Title: Streptomyces coelicolor lgt1 Phosphatidylglycerol--prolipoprotein diacylglyceryl transferase 1

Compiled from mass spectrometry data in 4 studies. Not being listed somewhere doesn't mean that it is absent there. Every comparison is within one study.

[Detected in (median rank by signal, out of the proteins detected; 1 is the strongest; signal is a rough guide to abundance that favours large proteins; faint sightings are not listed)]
- cultured cells — rank 700 of 1900 (4 studies, 630 to 1200)

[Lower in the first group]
- strain 8H1B vs wild type — Streptomyces coelicolor colonies grown on SFM agar — 1.5x (n=3)
- strain 9H1B vs wild type — Streptomyces coelicolor colonies grown on SFM agar — 1.6x (n=3)